## Lipid signals in the hippocampus of young female APOE3 knock-in mice by MALDI imaging

This page covers brain sections from 3-month-old female mice carrying human APOE3 in place of mouse Apoe. The sections were imaged by MALDI mass spectrometry, and the signal was averaged within the hippocampus. The mice lack the 5XFAD amyloid transgenes and represent the young, non-pathological APOE3 reference.

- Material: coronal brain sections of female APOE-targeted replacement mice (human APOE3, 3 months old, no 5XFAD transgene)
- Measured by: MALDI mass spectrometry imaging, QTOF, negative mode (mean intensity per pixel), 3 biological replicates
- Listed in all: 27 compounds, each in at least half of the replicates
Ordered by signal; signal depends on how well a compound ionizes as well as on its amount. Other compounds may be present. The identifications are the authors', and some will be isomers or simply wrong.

- GalCer 18:1;O2/24:1
- PC 18:1_16:0
- PC 18:2_16:0
- PC 16:0/16:0
- SM 18:1;O2/18:0
- GalCer 18:1;O2/22:0
- PC 18:0/18:1
- PC 18:0_16:0
- PC 16:0/18:2
- GalCer 18:1;O2/24:0
- PC 16:0_18:2
- PC 18:0_18:2
- PC 16:0_18:1
- PC 18:1_18:2
- PC 18:1_18:3
- GalCer 18:1;O2/24:1;O
- LPC 16:0
- PC 16:0/16:1
- TG 16:0_18:1_18:2
- TG 16:0_20:4_18:1
- LPC 18:1
- Cholesterol
- SM 18:1;O2/16:0
- PC 16:0/14:1
- PC 14:0_16:1
- LPC 18:2
- Hydroxycholesterol

A galactosylceramide with a 24:1 chain ranks highest, followed by palmitoyl-containing phosphatidylcholines and sphingomyelin 18:0. Galactosylceramides come largely from myelinated fibre tracts running through and beside the hippocampus. Ion yield differs between lipid classes, so positions in the ranking reflect detectability as much as abundance.